== Serum protein changes in mice with adenine-induced chronic kidney disease ==

Male C57BL/6J mice were fed a 0.2% adenine diet for six weeks to induce chronic kidney disease, and control mice received the same diet without adenine. Both groups were injected weekly with vehicle only. Adenine is converted to an insoluble metabolite that crystallises in the renal tubules, causing inflammation, fibrosis and loss of filtration. Serum was taken at sacrifice.

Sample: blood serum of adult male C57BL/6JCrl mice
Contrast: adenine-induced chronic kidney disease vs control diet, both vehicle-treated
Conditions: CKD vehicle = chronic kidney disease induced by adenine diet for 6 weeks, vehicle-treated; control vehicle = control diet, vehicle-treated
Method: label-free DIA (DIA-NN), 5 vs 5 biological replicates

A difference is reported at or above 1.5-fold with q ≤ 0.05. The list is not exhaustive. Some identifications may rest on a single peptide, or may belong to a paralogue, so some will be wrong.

Of 1049 proteins compared, 59 were higher and 69 lower in “CKD vehicle” than in “control vehicle”.

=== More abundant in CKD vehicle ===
Hp – Haptoglobin	25×, 5/5 agree
Orm2 – Alpha-1-acid glycoprotein 2	15×, 5/5 agree
Apcs – Serum amyloid P-component	8.5×, 5/5 agree
Spp1 – Osteopontin	5.7×, 5/5 agree
Lcn2 – Neutrophil gelatinase-associated lipocalin	4.4×, 5/5 agree
Prg4 – Proteoglycan 4	3.8×, 5/5 agree
Ang – Angiogenin	3.3×, 5/5 agree
Fgl1 – Fibrinogen-like protein 1	3×, 5/5 agree
S100a9 – Protein S100-A9	2.9×, 5/5 agree
Itih3 – Inter-alpha-trypsin inhibitor heavy chain H3	2.8×, 5/5 agree
Reg1 – Lithostathine-1	2.8×, 5/5 agree
Ptgds – Prostaglandin-H2 D-isomerase	2.8×, 5/5 agree
Umod – Uromodulin	2.8×, 5/5 agree
Chi3l1 – Chitinase-3-like protein 1	2.6×, 5/5 agree
Scgb1a1 – Uteroglobin	2.4×, 5/5 agree
Adamdec1 – ADAM DEC1	2.3×, 3/3 agree
Rnase4 – Ribonuclease 4	2.3×, 5/5 agree
Pm20d1 – N-fatty-acyl-amino acid synthase/hydrolase PM20D1	2.2×, 5/5 agree
Amy2a5 – Pancreatic alpha-amylase 2a5	2.2×, 5/5 agree
Itih4 – Inter alpha-trypsin inhibitor, heavy chain 4	2.1×, 5/5 agree
Chil3 – Chitinase-like protein 3	2.1×, 5/5 agree
Tnc – Tenascin	2.1×, 5/5 agree
Dspp – Dentin sialophosphoprotein	2×, 5/5 agree
Saa1 – Serum amyloid A-1 protein	2×, 5/5 agree
Ngp – Neutrophilic granule protein	2×, 5/5 agree
Serpina3m – Serine protease inhibitor A3M	2×, 5/5 agree
Cst3 – Cystatin-C	1.9×, 5/5 agree
Ltf – Lactotransferrin	1.9×, 5/5 agree
Apob – Apolipoprotein B-100	1.9×, 5/5 agree
Adamts1 – A disintegrin and metalloproteinase with thrombospondin motifs 1	1.9×, 5/5 agree
Extl2 – Exostosin-like 2	1.9×, 5/5 agree
Insl3 – Insulin-like 3	1.9×, 5/5 agree
Ambp – Protein AMBP	1.9×, 5/5 agree
Agt – Angiotensinogen	1.8×, 5/5 agree
Lyz2 – Lysozyme C-2	1.8×, 5/5 agree
C1qa – Complement C1q subcomponent subunit A	1.8×, 5/5 agree
Cela1 – Chymotrypsin-like elastase family member 1	1.8×, 5/5 agree
Kng2 – Kininogen 2	1.8×, 5/5 agree
Lrg1 – Leucine-rich HEV glycoprotein	1.8×, 5/5 agree
Ctss – Cathepsin S	1.8×, 5/5 agree
Gkn1 – Gastrokine-1	1.7×, 5/5 agree
Guca2b – Guanylate cyclase activator 2B	1.7×, 5/5 agree
C1qb – Complement C1q subcomponent subunit B	1.7×, 5/5 agree
Ccn2 – CCN family member 2	1.7×, 4/4 agree
C3 – Complement C3	1.7×, 5/5 agree
H6pd – GDH/6PGL endoplasmic bifunctional protein	1.7×, 5/5 agree
C1qc – Complement C1q subcomponent subunit C	1.6×, 5/5 agree
Apoa4 – Apolipoprotein A-IV	1.6×, 5/5 agree
Osmr – Oncostatin-M-specific receptor subunit beta	1.6×, 5/5 agree
Ces1b – Carboxylic ester hydrolase	1.6×, 5/5 agree
Ctsc – Dipeptidyl peptidase 1	1.6×, 5/5 agree
Mgat5 – Alpha-1,6-mannosylglycoprotein 6-beta-N-acetylglucosaminyltransferase A	1.6×, 4/4 agree
Dsg2 – Desmoglein-2	1.5×, 5/5 agree
Cytl1 – Cytokine-like 1	1.5×, 5/5 agree
Serpina3n – Serine (or cysteine) peptidase inhibitor, clade A, member 3N	1.5×, 5/5 agree
Il18bp – Interleukin-18-binding protein	1.5×, 5/5 agree
Lyve1 – Lymphatic vessel endothelial hyaluronic acid receptor 1	1.5×, 5/5 agree

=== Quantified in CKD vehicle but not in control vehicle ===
A1bg – Alpha-1B-glycoprotein	5/5 replicates
Cadm1 – Cell adhesion molecule 1	4/5 replicates

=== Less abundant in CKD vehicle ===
Mup20 – Major urinary protein 20	20×, 5/5 agree
Mup13 – Major urinary protein 11	8.5×, 5/5 agree
Mup14 – Major urinary protein 14	6.5×, 5/5 agree
C6 – Complement component C6	5.6×, 5/5 agree
Mup3 – Major urinary protein 3	4.2×, 5/5 agree
Creb3l3 – Cyclic AMP-responsive element-binding protein 3-like protein 3	4.2×, 3/3 agree
Serpina1e – Alpha-1-antitrypsin 1-5	3.5×, 5/5 agree
Vcp – Transitional endoplasmic reticulum ATPase	3×, 5/5 agree
Olfm3 – Noelin-3	2.9×, 2/2 agree
Afg2a/Katnal2 – ATPase family gene 2 protein homolog A	2.9×, 5/5 agree
Bmp1 – Bone morphogenetic protein 1	2.6×, 5/5 agree
Mup2 – Major urinary protein 2	2.6×, 5/5 agree
Vnn1 – Pantetheinase	2.5×, 5/5 agree
Lifr – Leukemia inhibitory factor receptor	2.5×, 5/5 agree
Apoa5 – Apolipoprotein A-V	2.4×, 5/5 agree
Ces2e – Pyrethroid hydrolase Ces2e	2.4×, 5/5 agree
C8b – Complement component C8 beta chain	2.3×, 5/5 agree
C8a – Complement component C8 alpha chain	2.3×, 5/5 agree
Egfr – Epidermal growth factor receptor	2.2×, 5/5 agree
Cilp2 – Cartilage intermediate layer protein 2	2.1×, 5/5 agree
Ran – GTP-binding nuclear protein Ran	2.1×, 5/5 agree
Pon3 – Serum paraoxonase/lactonase 3	2.1×, 5/5 agree
C8g – Complement component C8 gamma chain	2.1×, 5/5 agree
Rps10 – Small ribosomal subunit protein eS10	2.1×, 4/4 agree
Ces3a – Carboxylesterase 3A	2.1×, 5/5 agree
Ces2a – Pyrethroid hydrolase Ces2a	2.1×, 5/5 agree
Gpx3 – Glutathione peroxidase 3	2×, 5/5 agree
Apeh – Acylamino-acid-releasing enzyme	2×, 3/3 agree
Eef1a1 – Elongation factor 1-alpha 1	2×, 5/5 agree
Gapdh – Glyceraldehyde-3-phosphate dehydrogenase	2×, 5/5 agree
Serpina3k – Serine (or cysteine) peptidase inhibitor, clade A, member 3K	1.9×, 5/5 agree
Hbb-bs – Beta-globin	1.9×, 5/5 agree
C9 – Complement component C9	1.9×, 5/5 agree
Prdx2 – Peroxiredoxin-2	1.9×, 5/5 agree
Ces2c – Acylcarnitine hydrolase	1.9×, 3/3 agree
Nsf – Vesicle-fusing ATPase	1.9×, 3/3 agree
Adsl – Adenylosuccinate lyase	1.9×, 5/5 agree
Igf2r – Cation-independent mannose-6-phosphate receptor	1.8×, 4/4 agree
Adamtsl4 – ADAMTS-like protein 4	1.7×, 5/5 agree
Atrn – Attractin	1.7×, 3/3 agree
Enpp7 – Ectonucleotide pyrophosphatase/phosphodiesterase family member 7	1.7×, 3/3 agree
Pnp – Purine nucleoside phosphorylase	1.7×, 5/5 agree
Isg15 – Ubiquitin-like protein ISG15	1.7×, 5/5 agree
Usp5 – Ubiquitin carboxyl-terminal hydrolase 5	1.7×, 4/4 agree
Blvrb – Flavin reductase (NADPH)	1.7×, 5/5 agree
Bpgm – Bisphosphoglycerate mutase	1.7×, 5/5 agree
Aldh1a1 – Aldehyde dehydrogenase 1A1	1.7×, 5/5 agree
Col3a1 – Collagen alpha-1(III) chain	1.7×, 5/5 agree
Ly6g6c – Lymphocyte antigen 6 complex locus protein G6c	1.7×, 5/5 agree
Pglyrp2 – N-acetylmuramoyl-L-alanine amidase	1.7×, 5/5 agree
Serpina1a – Alpha-1-antitrypsin 1-1	1.6×, 5/5 agree
Creg1 – Protein CREG1	1.6×, 3/3 agree
Cd209d – CD209 antigen-like protein D	1.6×, 2/2 agree
Antxr1 – Anthrax toxin receptor 1	1.6×, 5/5 agree
Prdx1 – Peroxiredoxin-1	1.6×, 5/5 agree
C7 – Complement component C7	1.6×, 5/5 agree
Eif5 – Eukaryotic translation initiation factor 5	1.6×, 5/5 agree
Antxr2 – Anthrax toxin receptor 2	1.6×, 5/5 agree
Thbs4 – Thrombospondin-4	1.5×, 5/5 agree
Arsg – Arylsulfatase G	1.5×, 5/5 agree
Ghr – Growth hormone receptor	1.5×, 5/5 agree
H2-Q10 – H-2 class I histocompatibility antigen, Q10 alpha chain	1.5×, 5/5 agree
Apoc1 – Apolipoprotein C-I	1.5×, 5/5 agree
Dars1 – Aspartate--tRNA ligase, cytoplasmic	1.5×, 5/5 agree
Cat – Catalase	1.5×, 5/5 agree

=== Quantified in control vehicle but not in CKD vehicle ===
Mup1 – Major urinary protein 1	5/5 replicates
Phb1 – Prohibitin 1	4/5 replicates
Cct5 – T-complex protein 1 subunit epsilon	5/5 replicates
Emilin1 – EMILIN-1	4/5 replicates

Acute-phase proteins rise most strongly, with haptoglobin, alpha-1-acid glycoprotein 2, serum amyloid P, lipocalin-2 and serum amyloid A all increased, which fits systemic inflammation. Cystatin C and prostaglandin D synthase, both small proteins that accumulate when glomerular filtration falls, are also higher. Several major urinary proteins, which male mouse liver secretes in large amounts, are lower, along with complement C6 and the C8 chains.